Oxylipins in venous plasma of pregnant ewes

This targeted oxylipin profile comes from venous plasma of pregnant sheep housed at low altitude. They serve as controls in a model of gestational chronic hypoxia. Oxylipins are signalling lipids made by oxidation of polyunsaturated fatty acids such as arachidonic, linoleic, alpha-linolenic, EPA and DHA.

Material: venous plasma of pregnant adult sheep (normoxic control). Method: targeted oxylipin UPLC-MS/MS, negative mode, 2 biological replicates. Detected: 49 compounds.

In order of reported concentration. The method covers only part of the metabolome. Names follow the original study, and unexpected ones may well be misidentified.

rank	name	seen in
1	17,18-DiHETE	2/2
2	20-HETE	2/2
3	14,15-DiHETE	2/2
4	15,16-DiHODE	2/2
5	15(16)-EpODE	2/2
6	13-HOTrE	2/2
7	13-HODE	2/2
8	9-KODE	2/2
9	9-HODE	2/2
10	19,20-DiHDPA	2/2
11	19(20)-EpDPE	2/2
12	9-HOTrE	2/2
13	9(10)-EpODE	2/2
14	9,10-DiHOME	2/2
15	9,10-DiHODE	2/2
16	8,9-DiHETrE	2/2
17	9,10-Epoxystearic acid	2/2
18	14,15-DiHETrE	2/2
19	12,13-DiHODE	2/2
20	12,13-DiHOME	2/2
21	11,12-DiHETrE	2/2
22	12(13)-Ep-9-KODE	2/2
23	9(10)-EpOME	2/2
24	13-KODE	2/2
25	12(13)-EpOME	2/2
26	14-HDoHE	2/2
27	5-HEPE	2/2
28	12(13)-EpODE	2/2
29	8-HETE	2/2
30	5,6-DiHETrE	2/2
31	5-HETE	2/2
32	12-HETE	2/2
33	17-HDoHE	2/2
34	15-HETE	2/2
35	11-HETE	2/2
36	12-HEPE	2/2
37	15-HEPE	2/2
38	11(12)-EpETrE	2/2
39	14(15)-EpETrE	2/2
40	11(12)-EpETE	2/2
41	4-HDoHE	2/2
42	PGE2	2/2
43	9-HEPE	2/2
44	9-HETE	1/2
45	PGF2a	2/2
46	TXB2	2/2
47	15-deoxy-PGJ2	2/2
48	15-keto-PGE2	2/2
49	5-KETE	2/2

17,18-DiHETE, a soluble epoxide hydrolase product of EPA, makes up about half the measured total. 20-HETE, a cytochrome P450 omega-hydroxylation product of arachidonic acid, is next.